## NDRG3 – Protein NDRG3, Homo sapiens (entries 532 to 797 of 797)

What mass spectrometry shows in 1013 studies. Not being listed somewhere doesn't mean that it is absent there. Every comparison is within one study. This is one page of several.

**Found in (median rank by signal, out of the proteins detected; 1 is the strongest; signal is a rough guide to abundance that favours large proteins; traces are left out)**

• HPNE cells | no. 2800 of 4900 (1 study)
• carotid atherosclerotic plaque | no. 2700 of 4400 (1 study)
• THP-1 macrophages | no. 3000 of 5500 (5 studies, 1800 to 3800)
• SK-HEP-1 cells | no. 2400 of 3600 (1 study)
• NCI-H1568 cells | no. 3400 of 7200 (1 study)
• testis | no. 3100 of 5700 (1 study)
• stem cell-derived cerebral organoids | no. 3000 of 5600 (1 study)
• iPSC-derived cardiomyocyte differentiation culture | no. 2700 of 4400 (1 study)
• fibroblasts | no. 3100 of 6000 (4 studies, 1600 to 3900)
• leukemic stem/progenitor cells | no. 3600 of 7800 (1 study)
• imBMEP-A cells | no. 2400 of 3500 (1 study)
• pleura | no. 3000 of 5500 (1 study)
• liver | no. 3100 of 5800 (4 studies, 1900 to 3800)
• OCI-Ly1 cells | no. 3700 of 7900 (1 study)
• colon | no. 2900 of 4800 (3 studies, 11 to 2900)
• T2 cells | no. 2800 of 4700 (1 study)
• MKL-1 cells (Homo sapiens with Merkel cell polyomavirus) | no. 2600 of 3900 (1 study)
• pheochromocytoma cells | no. 2500 of 3600 (1 study)
• luminal progenitor cells | no. 3200 of 5800 (1 study)
• oral squamous cell carcinoma | no. 2800 of 4600 (1 study)
• midbrain organoids | no. 2800 of 4400 (2 studies, 1300 to 4200)
• bone marrow mesenchymal stem cells | no. 3100 of 5500 (2 studies, 2200 to 4100)
• A673 cells | no. 3200 of 5900 (2 studies, 2800 to 3600)
• intestinal epithelial cell monolayers | no. 3100 of 5500 (1 study)
• Burkitt lymphoma tumor | no. 2900 of 4900 (1 study)
• skin-derived mast cells | no. 2700 of 4100 (1 study)
• H9 embryonic stem cells | no. 2900 of 4600 (1 study)
• MEG-01 cells | no. 3700 of 7300 (2 studies, 3300 to 4000)
• fibroblasts (Homo sapiens with Murine respirovirus) | no. 3700 of 7300 (1 study)
• 451Lu cells | no. 2700 of 4000 (1 study)
• bile duct | no. 2900 of 4600 (1 study)
• rectal cancer | no. 2700 of 4000 (1 study)
• iPSC-derived cardiac cells | no. 3600 of 6800 (1 study)
• SU.86.86 cells | no. 3900 of 7900 (1 study)
• CD4+ T cells | no. 3800 of 7700 (2 studies, 2700 to 4900)
• cervical squamous cell carcinoma cells | no. 3500 of 6300 (1 study)
• breast | no. 3600 of 6600 (2 studies, 3200 to 3900)
• lung adenocarcinoma cells | no. 3700 of 7100 (2 studies, 2600 to 4800)
• osteosarcoma cells | no. 3700 of 7100 (1 study)
• stem cell-derived islets | no. 3000 of 4700 (1 study)
• foreskin fibroblasts | no. 3800 of 7200 (1 study)
• tumor pericytes | no. 3300 of 5600 (1 study)
• astrocytes | no. 3100 of 4800 (2 studies, 2500 to 3600)
• enteroids | no. 3500 of 6300 (1 study)
• RS4;11 cells | no. 3400 of 5800 (1 study)
• HEK293T cells (Homo sapiens with Severe acute respiratory syndrome coronavirus 2) | no. 3200 of 5200 (1 study)
• Ewing sarcoma xenograft tumors (Homo sapiens with Mus musculus) | no. 3400 of 5600 (1 study)
• naive pluripotent stem cells | no. 2900 of 4300 (1 study)
• peripheral blood AML blasts | no. 3300 of 5500 (1 study)
• A549 cells (Homo sapiens with Human adenovirus C serotype 5) | no. 3400 of 5600 (1 study)
• embryoid bodies | no. 3800 of 7200 (1 study)
• Hep3B2.1-7 cells | no. 3700 of 6600 (1 study)
• GP2d cells | no. 3600 of 6200 (1 study)
• ovarian carcinoma | no. 3100 of 4400 (1 study)
• ovarian clear cell carcinoma cells | no. 3600 of 6100 (1 study)
• peripheral blood leukemia cells | no. 3500 of 5600 (3 studies, 3000 to 3500)
• esophagus | no. 3600 of 5900 (2 studies, 3100 to 4000)
• THP-1 macrophages (Homo sapiens with Vaccinia virus) | no. 3900 of 7200 (1 study)
• pancreas | no. 3700 of 6200 (3 studies, 1200 to 3800)
• myocardium | no. 3600 of 6000 (1 study)
• mobilized peripheral blood CD34+ cells | no. 4200 of 8300 (1 study)
• iPSC-derived astrocytes (Homo sapiens with JC polyomavirus) | no. 4100 of 7600 (1 study)
• urothelial cells | no. 4100 of 7500 (1 study)
• pancreatic stroma | no. 3500 of 5300 (1 study)
• CD4+ CAR-T cells | no. 3400 of 5100 (1 study)
• urothelial cells (Homo sapiens with BK polyomavirus) | no. 4100 of 7500 (1 study)
• THP-1 cells (Homo sapiens with Semliki Forest virus) | no. 3300 of 4900 (1 study)
• giant cell tumor of bone cells | no. 4000 of 7000 (1 study)
• renal proximal tubular epithelial cells (Homo sapiens with BK polyomavirus) | no. 4200 of 7500 (1 study)
• aortic smooth muscle cells | no. 3500 of 5300 (1 study)
• GSC456 glioblastoma stem cells | no. 4100 of 7000 (1 study)
• iPSC-derived retinal pigment epithelium | no. 4200 of 7600 (1 study)
• renal proximal tubular epithelial cells | no. 4200 of 7500 (1 study)
• TIG-3 cells | no. 4000 of 6700 (1 study)
• retinal pigment epithelium | no. 4200 of 7100 (1 study)
• tumor | no. 3900 of 6200 (1 study)
• astrocytes (Homo sapiens with Severe acute respiratory syndrome coronavirus 2) | no. 3700 of 5600 (1 study)
• MCF7 and T47D cells | no. 4300 of 7400 (1 study)
• pancreatic neuroendocrine neoplasm | no. 4200 of 7000 (1 study)
• articular chondrocytes | no. 4300 of 7200 (1 study)
• anterior lens capsule | no. 3800 of 5500 (1 study)
• astrocytes (Homo sapiens with Human immunodeficiency virus 1 with Severe acute respiratory syndrome coronavirus 2) | no. 3800 of 5600 (1 study)
• pluripotent stem cells | no. 3900 of 5600 (1 study)
• iPSC-derived midbrain progenitor cells | no. 4300 of 6700 (1 study)
• kidney cortex | no. 4200 of 6200 (1 study)
• differentiated neural progenitor cells | no. 4100 of 5900 (1 study)
• 1BR3-hTERT cells | no. 4700 of 7400 (1 study)
• N/TERT-1 keratinocytes | no. 4700 of 6900 (1 study)
• MAST109 cells | no. 5400 of 8700 (1 study)
• valve interstitial cells | no. 5000 of 7600 (1 study)
• KCNR cells | no. 5600 of 8700 (1 study)
• Mast97 cells | no. 5600 of 8700 (1 study)

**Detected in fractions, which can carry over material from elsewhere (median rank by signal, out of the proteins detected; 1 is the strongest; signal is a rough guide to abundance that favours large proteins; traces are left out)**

• HEK293T cells, lysosomes | no. 360 of 2600 (1 study)
• seminal plasma, extracellular vesicles | no. 430 of 2200 (1 study)
• IMR-5 cells, plasma membrane | no. 610 of 4500 (1 study)
• angular gyrus, Sarkosyl-soluble fraction | no. 590 of 4000 (1 study)
• SW480 cells, extracellular vesicles | no. 460 of 2000 (1 study)
• Ewing sarcoma xenograft tumors, plasma membrane (Homo sapiens with Mus musculus) | no. 470 of 1800 (1 study)
• MDA-MB-231 cells, membranes | no. 770 of 4300 (1 study)
• PC-3 cells, extracellular vesicles | no. 720 of 3600 (1 study)
• neuroblastoma xenograft, plasma membrane | no. 820 of 4300 (1 study)
• MDA-MB-231 cells, extracellular vesicles | no. 620 of 2100 (1 study)
• HEK293T cells, extracellular vesicles | no. 790 of 3400 (2 studies, 740 to 840)
• LNCaP cells, extracellular vesicles | no. 860 of 3800 (1 study)
• BV-173 cells, cell surface | no. 700 of 2500 (1 study)
• BEAS-2B cells, cytoplasm | no. 870 of 3800 (1 study)
• MDA-MB-231 cells, cytosol | no. 920 of 4200 (1 study)
• HEK293 cells, soluble fraction | no. 980 of 4200 (1 study)
• HEK293 cells, cytosol | no. 920 of 3500 (1 study)
• Jurkat cells, extracellular vesicles | no. 1100 of 4600 (1 study)
• HEK293F cells, cytoplasm | no. 1200 of 5700 (1 study)
• MDA-MB-231 cells, nucleus | no. 1100 of 4600 (1 study)
• HEK293T cells, REEP5-positive ER membrane vesicles | no. 1100 of 3700 (1 study)
• SK-N-BE(2)-C cells, plasma membrane | no. 1400 of 4900 (1 study)
• NB-EBC1 cells, plasma membrane | no. 1400 of 5000 (1 study)
• cerebral cortex, synaptoneurosomes | no. 1500 of 5400 (1 study)
• fibroblasts, cytosol | no. 1700 of 6100 (1 study)
• IMR-90 cells, soluble fraction | no. 1900 of 7100 (1 study)
• fibroblasts, cytosol (Homo sapiens with Murine respirovirus) | no. 1800 of 5900 (1 study)

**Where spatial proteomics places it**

• cytosol | U2OS cells, Flp-In 293 cells, HEK293 cells, SGBS adipocytes, SGBS preadipocytes, iPSC-CMs, CFBE41o- cells, A549 cells

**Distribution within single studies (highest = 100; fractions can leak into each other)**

• SK-BR-3 cells 100, HCC1569 cells 47, LCC2 cells 38, BT-549 cells 36, down to MCF7 cells 25
• HT-29 cells 100, induced pluripotent stem cells 46, RKO cells 19
• BV-173 cells cell surface 100, TOM-1 cells cell surface 98, REH cells cell surface 28, SEM cells cell surface 25, down to EBV B lymphoblastoid cells cell surface 7
• HEL92.1.7 cells 100, ME-1 cells 81, PL-21 cells 70, OCI-AML5 cells 66, down to RS4;11 cells 20
• SK-MEL-1 cells 100, SK-MEL-3 cells 70, RPMI-7951 cells 61, SH-4 cells 59, down to A375 cells 48
• DND-41 cells 100, TALL-104 cells 88, BE-13 cells 84, CCRF-CEM cells 77, down to LC4-1 cells 34
• COR-L24 cells 100, TT cells 36, KYSE-270 cells 35, SU.86.86 cells 24
• CAL-33 cells 100, HEK293T cells 57, Jurkat cells 47, SK-N-AS cells 46
• HLE cells 100, HLF cells 87, HuH-1 cells 70, PH5CH hepatocytes 56, down to SNU-182 cells 41
• NCI-H2030 cells 100, A431 cells 91, BLM cells 57, NCI-H1975 cells 54, down to MCF7 cells 30
• PANC-1 cells 100, HPAC cells 34, Panc 10.05 cells 29, SW1990 cells 20, down to MIA PaCa-2 cells 11
• HLE cells 100, HLF cells 86, HuH-1 cells 71, PH5CH-LTm cells 66, down to SNU-182 cells 40
• NCI-H23 cells culture medium 100, NCI-H1975 cells culture medium 41, NCI-H1437 cells culture medium 37
• OVSAHO cells 100, SK-OV-3 cells 98, JHOC-5 cells 69, KURAMOCHI cells 54, down to NIH:OVCAR-3 cells 37
• fractions of neural stem cells: cytosol 100, whole 95, nucleus 30
• K562 cells 100, MOLM-16 cells 69, NOMO-1 cells 27
• fractions of HEK293T cells: REEP5-positive ER membrane vesicles 100, microsomes 40, whole 33
• fractions of HEK293T cells: SEC61b-positive ER membrane vesicles 100, whole 37, microsomes 31
• fractions of MDA-MB-231 cells: large extracellular vesicles 100, blebbisomes 58, motile vesicles 55, small extracellular vesicles 48

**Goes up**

• triple-negative breast tumor vs matched adjacent non-tumor tissue, in surgically resected breast tissue from patients with triple-negative breast cancer: 2.1× (n=9)
• BT-549 triple-negative breast cancer cells vs non-tumorigenic MCF-10A cells, in human BT-549 breast cancer cells vs human MCF-10A breast epithelial cells: 4.7× (n=9)
• SARS-CoV-2 infection (24 h) vs mock, in human Calu-3 cells: 1.4× (n=3)
• TWS119 (7 µmol/L) vs DMSO, in chronically stimulated human primary CD8+ T cells expanded in culture: 2× (n=3)
• day 70 vs day 0 of differentiation, in human cerebral organoids derived from stem cells: 1.3× (n=4)
• day 120 vs day 0 of differentiation, in human cerebral organoids derived from stem cells: 1.4× (n=4)
• cortical organoids (IDMA medium) vs undifferentiated iPSCs, in 10-week cortical organoids differentiated from human induced pluripotent stem cells vs human induced pluripotent stem cells (UCLiOO017-A-1 line): 3.7× (n=3)
• cortical organoids (BrainPhys medium) vs undifferentiated iPSCs, in 10-week cortical organoids differentiated from human induced pluripotent stem cells vs human induced pluripotent stem cells (UCLiOO017-A-1 line): 4.6× (n=3)
• leader vs follower subpopulation, in conditioned medium of human H1299 leader subpopulation cells vs conditioned medium of human H1299 follower subpopulation cells: 2.5× (n=4)
• invasive carcinoma vs FOXJ1-negative epithelium, in laser-microdissected epithelial cells from human fallopian tube lesions and high-grade serous carcinoma: 1.7× (n=6)
• TSPAN3 overexpression vs CD63 overexpression, in extracellular vesicles from human HEK-293T cells: 2× (n=3)
• LYSET knockout vs wild type, in lysosomes purified from human HEK293T cells: 5.2× (n=3)
• sodium butyrate plus IL-5 (5 days) vs undifferentiated, in human HL-60 clone 15 cells: 1.5× (n=4)
• ionizing radiation-induced senescence vs proliferating cells, in human hTERT RPE-1 retinal pigment epithelial cells: 1.8× (n=4)
• day 2 vs day 0 of neuronal differentiation, in H9 human embryonic stem cells differentiating into induced neurons by NGN2 induction: 1.5× (n=2)
• day 4 vs day 0 of neuronal differentiation, in H9 human embryonic stem cells differentiating into induced neurons by NGN2 induction: 1.4× (n=2)
• day 40 neurons vs undifferentiated iPSCs, in human iPSC-derived NGN2-induced glial-free excitatory neurons (igNeurons) differentiated from iPSCs: 2× (n=3)
• day 60 vs day 5 of maturation, wild type, in human iPSC-derived cardiomyocytes: 4.1× (n=3)
• day 60 vs day 5 of maturation, cTnC D65A mutant, in human iPSC-derived cardiomyocytes: 2.3× (n=3)
• MYLIP knockdown vs non-targeting control, in lysosomes isolated by Lyso-IP from human K562 CRISPRi cells (total lysosomal extract): 1.5× (n=3)
• ATP6V1E1 knockdown vs non-targeting control, in lysosomes isolated by Lyso-IP from human K562 CRISPRi cells (total lysosomal extract): 3× (n=3)
• day 34 vs day 22 of differentiation, in kidney organoids differentiated from human induced pluripotent stem cells: 1.9× (n=3)
• hepatocellular carcinoma tumor vs adjacent non-tumor tissue, in liver tissue from patients with hepatocellular carcinoma: 3.1× (n=124)
• cisplatin-resistant vs cisplatin-sensitive, in human MDA-MB-231 triple-negative breast cancer cells: 1.7× (n=3)
• palbociclib (7 days) vs DMSO, in serum-containing medium, in human MDA-MB-231 breast cancer cells: 1.4× (n=2)
• MDA-MB-231 triple-negative breast cancer cells vs non-tumorigenic MCF-10A cells, in human MDA-MB-231 breast cancer cells vs human MCF-10A breast epithelial cells: 3.7× (n=9)
• 100 nM crenolanib vs DMSO control, in extracellular vesicles secreted by human MOLM-14 acute myeloid leukemia cells: 1.8× (n=3)
• 10 nM crenolanib plus 50 nM HPI-1 vs DMSO control, in extracellular vesicles secreted by human MOLM-14 acute myeloid leukemia cells: 1.7× (n=3)
• IGF1 supplementation vs none, day 10 of differentiation, in primary human myotubes differentiated in culture from skeletal muscle myoblasts in serum-free medium: 2.1× (n=4)
• day 21 neural stem cells vs day 0 iPSCs, in 3D neural stem cell spheroids derived from human SBAD2 iPSCs by neural induction vs human SBAD2 induced pluripotent stem cells: 1.6× (n=5)
• castration-resistant LNCaP-AI vs hormone-naive LNCaP tumours, in orthotopic tumours from human LNCaP prostate cancer cells grown in the prostate of male nude mice: 2.5× (n=3)
• 48 h after enzymatic dissociation vs undissociated monolayer, in human induced pluripotent stem cell-derived retinal pigment epithelium monolayers: 1.3× (n=3)
• palbociclib alone (enlarged) vs palbociclib plus Torin1 for 6 days, in human RPE1 cells arrested in G1 with palbociclib: 1.9× (n=3)
• enlarged cells vs contact-inhibited cells, both in palbociclib for 6 days, in human RPE1 cells arrested in G1 with palbociclib: 1.5× (n=3)
• 2 days after wounding vs 1 day after wounding, in full-thickness skin biopsies from leg wounds of healthy older adults: 1.4× (n=14)
• PIK3R2 siRNA vs nonspecific siRNA, in human SKOV3 ovarian cancer cells: 1.5× (n=3)
• TBXT-inhibiting DARPin D4 vs control DARPin E3_5, both with IGFBP3 knockout, in human UM-Chor1 chordoma cells expressing Cas9: 1.5× (n=3)

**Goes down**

• 22Rv1 prostate cancer cells vs benign RWPE-1 cells, both in MEM, in human 22Rv1 prostate cancer cells vs human RWPE-1 benign prostate epithelial cells: 1.5× (n=3)
• influenza A virus infection (18 h) vs mock, in human A549 cells: 1.6× (n=3)
• osteogenic induction for 14 days vs growth medium (day 0), mock control cells, in human ASC/TERT1 adipose-derived mesenchymal stem cells carrying an empty vector: 1.5× (n=3)
• chronic granulomatous disease vs healthy, in purified blood neutrophil granulocytes from humans: 1.9× (n=5)
• omipalisib vs DMSO, in CT5-3hTERT cancer-associated fibroblast spheroids: 1.5× (n=3)
• polychromatophilic stage vs late basophilic stage, in FACS-sorted erythroid cells from in vitro differentiation of human CD34+ hematopoietic stem and progenitor cells: 1.5× (n=4)
• hypoxia (1% O2, 1 week) vs normoxia (21% O2), in human HEK293 wild-type cells: 1.9× (n=3)
• TSPAN2 overexpression vs CD63 overexpression, in extracellular vesicles from human HEK-293T cells: 1.9× (n=3)
• MG132 (from 2 h after infection) vs no MG132, in vaccinia virus infection at 12 h, in human HFFF-TERT fibroblasts: 1.3× (n=3)
• narciclasine (24 h) vs DMSO, in human HMC3 microglial cells: 1.8× (n=3)
• induced hepatocytes vs iPSCs, both control, in induced hepatocytes differentiated from human iPSCs in culture vs human induced pluripotent stem cells: 3.2× (n=5)
• iPSC 201B7 vs parental dermal fibroblasts, in human induced pluripotent stem cells 201B7 vs human dermal fibroblasts HDF1388 in culture: 2× (n=3)
• HSV-1 (MOI 1, 5 days) vs mock infection, in human iPSC-derived (KOLF2.1J) neurons differentiated for 21 days: 1.8× (n=3)
• day 7 of differentiation vs day 0 iPSCs, in human Ff-I01 iPSCs differentiated into hepatocyte-like cells in 2D culture: 2.1× (n=3)
• day 9 of differentiation vs day 0 iPSCs, in human Ff-I01 iPSCs differentiated into hepatocyte-like cells in 2D culture: 2.2× (n=3)
• day 11 of differentiation vs day 0 iPSCs, in human Ff-I01 iPSCs differentiated into hepatocyte-like cells in 2D culture: 3.2× (n=3)
• day 13 of differentiation vs day 0 iPSCs, in human Ff-I01 iPSCs differentiated into hepatocyte-like cells in 2D culture: 3.5× (n=3); this study has 2 more such comparisons
• erdafitinib-resistant vs parental, in human JMSU1 bladder cancer cells: 1.5× (n=3)
• aortic valve stenosis vs mitral valve regurgitation, in left ventricular myocardial tissue of human adults: 2.3× (n=17)
• HFrEF without right ventricular dysfunction vs non-failing donor hearts, in left ventricular myocardium of human hearts: 11× (n=10)
• hepatocellular carcinoma vs intrahepatic cholangiocarcinoma on normal liver, in fresh-frozen tumour tissue from patients with liver or bile duct cancers: 2.3× (n=6)
• tamoxifen-resistant (TAMR) vs parental, both serum-starved and unstimulated, in human MCF7 breast cancer cells: 1.6× (n=3)
• doxycycline-induced EWSR1-FLI1 knockdown vs untreated, in human MHH-ES-1 Ewing sarcoma cells with doxycycline-inducible EWSR1-FLI1 shRNA: 1.9× (n=3)
• day 10 vs day 1 of differentiation, without IGF1, in primary human myotubes differentiated in culture from skeletal muscle myoblasts in serum-free medium: 1.7× (n=4)
• 500 nM brequinar (7 days) vs DMSO, in human PaTu-8902 pancreatic cancer cells: 1.3× (n=3)
• 5 uM brequinar (7 days) vs DMSO, in human PaTu-8902 pancreatic cancer cells: 1.7× (n=3)
• doxycycline-induced EWSR1-FLI1 knockdown vs untreated, in human RD-ES Ewing sarcoma cells with doxycycline-inducible EWSR1-FLI1 shRNA: 1.7× (n=3)
• day 18 vs day 0 of neuronal induction, 3D culture, in human ReNcell neural stem cells differentiated into neurons: 1.6× (n=2)
• rosiglitazone vs DMSO (4 days), in in vitro differentiated human SGBS adipocytes: 1.8× (n=4)
• 10 µM TBBPA vs DMSO (4 days), in in vitro differentiated human SGBS adipocytes: 1.6× (n=4)
• 10 µM TBBPS vs DMSO (4 days), in in vitro differentiated human SGBS adipocytes: 1.7× (n=4)
• 10 µM TCBPA vs DMSO (4 days), in in vitro differentiated human SGBS adipocytes: 1.8× (n=4); this study has 2 more such comparisons
• 500 nM decitabine vs untreated, in human SKOV3-IP1 ovarian cancer cells: 1.5× (n=3)
• chronic vs acute stimulation at day 6, in in vitro stimulated primary human T cells: 2.1× (n=3)

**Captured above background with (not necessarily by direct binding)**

• RAF1-TurboID vs GFP-TurboID, both in full medium, in streptavidin pull-downs of biotinylated proteins from human cells with doxycycline-inducible TurboID fusions: 2× (n=3)
• split TurboID tau repeat domain proximity labeling vs mock transfection, in streptavidin pull-downs of biotinylated proteins from human HEK293T cells: quantified only in split TurboID TauRD (n=6)
• POU5F1B-HA pull-down vs GFP control, in anti-HA pull-downs from human HT29 colorectal cancer cells with doxycycline-induced transgene: 2.1× (n=3)
• EV RNA-tagged pull-down vs control, 5 h co-incubation, in RNA-binding protein pull-downs from human Jurkat T cells co-incubated with EVs from RBE cells: quantified only in EV RNA 5 h (n=3)
• UltraID-MALT1 wild type vs UltraID-P2A-MALT1 control, in streptavidin pull-downs of biotin-labelled proteins from MALT1-knockout Jurkat cells reconstituted with UltraID constructs: quantified only in UltraID-MALT1 wt (n=3)
• UltraID-MALT1 R518A vs UltraID-P2A-MALT1 control, in streptavidin pull-downs of biotin-labelled proteins from MALT1-knockout Jurkat cells reconstituted with UltraID constructs: quantified only in UltraID-MALT1 R518A (n=3)
• STAT1-TurboID vs TurboID-GFP, both with IFN-α2 for 20 min, in streptavidin pull-downs of biotinylated proteins from human MRC-5/hTERT lung fibroblasts expressing TurboID fusions: quantified only in STAT1 20 min (n=3)

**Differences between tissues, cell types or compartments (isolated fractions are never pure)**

• density fraction 7 (mitochondria-enriched EVs) vs fraction 4 (endo-lysosomal-enriched EVs), in extracellular vesicles isolated by density gradient from postmortem brain tissue of individuals with Alzheimer's disease: 1.6× lower (n=8)
• density fraction 8 vs fraction 1, in extracellular vesicles isolated by density gradient from postmortem brain tissue of individuals with Alzheimer's disease: 3.4× lower (n=5)
• nucleus vs cytosol, resting cells, in Homo sapiens CD4+ T cells: 5.1× lower (n=3)
• membrane/organelle fraction vs cytosol, resting cells, in Homo sapiens CD4+ T cells: 3× lower (n=3)
• isolated cerebral vessels vs bulk cortical tissue, in cortical brain tissue of healthy adult humans: 6.2× lower (n=4)
• nucleus vs cytoplasm in mock-infected cells, in Homo sapiens cultured cells: 25× lower (n=4)
• foreskin fibroblasts vs HS980 embryonic stem cells, in Homo sapiens: 1.3× higher (n=3)
• nuclear fraction vs cytoplasmic fraction, in Homo sapiens HEK293F cells: 9× lower (n=4)
• hepatic stellate cells vs hepatocytes, in Homo sapiens: quantified only in Stellate cells (n=3)
• HLE cells vs PH5CH hepatocytes, in Homo sapiens: 1.6× higher (n=3)
• HT-29 cells vs iPSCs, in Homo sapiens: 2.2× higher (n=3)
• hiPS cells vs HEK293 cells, both carrying inducible KRAB-dCas9, in Homo sapiens: 1.6× lower (n=3)
• neurites vs somata, wild-type ZNF804A, in Homo sapiens iPSC-derived cortical neurons: 1.7× higher (n=5)
• KURAMOCHI vs OVSAHO cells, in Homo sapiens: 1.8× lower (n=6)
• nucleus vs whole cell input, in human neural stem cells: 2.7× lower (n=4)
• nucleus vs cytosol, in human neural stem cells: 3.1× lower (n=4)
• small extracellular vesicles vs cell lysate, in human SW480 colorectal cancer cells: 4.4× higher (n=3)
• large extracellular vesicles vs cell lysate, in human SW480 colorectal cancer cells: 6× higher (n=3)
• small membrane-bound remnants vs cell lysate, in human SW480 colorectal cancer cells: 3.2× higher (n=3)
• extracellular vesicles vs whole cell lysate, in Homo sapiens trophectoderm stem cells: 1.6× higher (n=6)

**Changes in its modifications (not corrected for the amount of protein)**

• K286 acetylation (Q9UGV2): HDAC3 knockout with catalytically inactive HDAC3 vs wild type, in human HAP1 cells: 1.4× lower (n=3)
• S327 phosphorylation (Q9UGV2): 2 µM rosiglitazone vs solvent control, in differentiated human SGBS adipocytes at day 12: 3.7× lower (n=4)
• S331 phosphorylation (Q9UGV2): hypoxia and glucose deprivation vs normoxia and glucose-replete, in human 5637 bladder cancer cells: 5.4× higher (n=3)
• S331 phosphorylation (Q9UGV2): 10% serum (10 min) vs untreated, in human BT-474 cells: 3.8× lower (n=4)
• S331 phosphorylation (Q9UGV2): osimertinib-resistant AZR3 vs sensitive parental, both treated with 50 nM osimertinib for 1 h, in human H1975 lung adenocarcinoma cells: 1.7× lower (n=3)
• S331 phosphorylation (Q9UGV2): osimertinib-resistant AZR4 vs sensitive parental, both treated with 50 nM osimertinib for 1 h, in human H1975 lung adenocarcinoma cells: 1.6× lower (n=3)
• S331 phosphorylation (Q9UGV2): 10% serum (10 min) vs untreated, in human HaCaT cells: 4.8× higher (n=4)
• S331 phosphorylation (Q9UGV2): 10% serum (10 min) vs untreated, in human MIA PaCa-2 cells: 1.7× higher (n=4)
• S331 phosphorylation (Q9UGV2): 2 µM rosiglitazone vs solvent control, in differentiated human SGBS adipocytes at day 12: 1.6× higher (n=4)
• S331 phosphorylation (Q9UGV2): SCF (8 min) vs untreated, in human skin-derived mast cells cultured from skin: quantified only in SCF 8 min (n=3)
• S331 phosphorylation (Q9UGV2): SCF (8 min) vs untreated, in human skin-derived mast cells cultured from foreskin tissue: quantified only in SCF 8 min (n=3)
• S334 phosphorylation (Q9UGV2): cisplatin for 24 h vs untreated, V5 control cells, in human OVCAR5 ovarian cancer cells: 1.7× higher (n=4)
• S334 phosphorylation (Q9UGV2): cisplatin for 24 h vs untreated, V5-CT45 cells, in human OVCAR5 ovarian cancer cells: 3.2× higher (n=4)
• S334 phosphorylation (Q9UGV2): clustered ephrin-A1-Fc (20 min) vs Fc control, in human PC-3 prostate cancer cells, serum-starved overnight: 2.8× lower (n=4)
• S335 phosphorylation (Q9UGV2): Salmonella infection (2 h) vs uninfected, in human HCT116 cells: 1.7× higher (n=3)
• S338 phosphorylation (Q9UGV2): 10% serum (10 min) vs untreated, in human HaCaT cells: 74× lower (n=4)
• S341 phosphorylation (Q9UGV2): 10% serum (10 min) vs untreated, in human ML-1 cells: 2.3× lower (n=4)
• S352 phosphorylation (Q9UGV2): DYRK1B-SFB overexpression (doxycycline, 36 h) vs DYRK1B control line, in human RPE1 epithelial cells: 2.4× lower (n=2)
• S361 phosphorylation (Q9UGV2): 10% serum (10 min) vs untreated, in human cardiac myocytes (HCM) in culture: 2.1× higher (n=4)
• S361 phosphorylation (Q9UGV2): lipid-tethered Siglec-9 glycopolypeptide vs vehicle, both with LPS for 5 min, in CMAS knockout THP-1 macrophages stimulated with LPS: 1.8× higher (n=3)
• T329 phosphorylation (Q9UGV2): 10% serum (10 min) vs untreated, in human DLD-1 cells: 1.6× lower (n=4)
• T329 phosphorylation (Q9UGV2): 10% serum (10 min) vs untreated, in human HaCaT cells: 2.5× higher (n=4)
• T329 phosphorylation (Q9UGV2): Salmonella infection for 2 h vs 30 min, in human HCT116 cells: 1.8× higher (n=3)
• T329 phosphorylation (Q9UGV2): 10% serum (10 min) vs untreated, in human HepG2 cells: 1.7× higher (n=4)
• T329 phosphorylation (Q9UGV2): monkeypox virus infection (24 h) vs mock, in human foreskin fibroblast HFF-1 cells: 8× higher (n=5)
• T329 phosphorylation (Q9UGV2): 10% serum (10 min) vs untreated, in human ML-1 cells: 1.6× higher (n=4)
• T329 phosphorylation (Q9UGV2): clustered ephrin-A1-Fc (20 min) vs Fc control, in human PC-3 prostate cancer cells, serum-starved overnight: 2.8× lower (n=4)
• T329 phosphorylation (Q9UGV2): 2 µM rosiglitazone vs solvent control, in differentiated human SGBS adipocytes at day 12: 3.7× lower (n=4)
• T355 phosphorylation (Q9UGV2): 10% serum (10 min) vs untreated, in human HaCaT cells: 250× lower (n=4)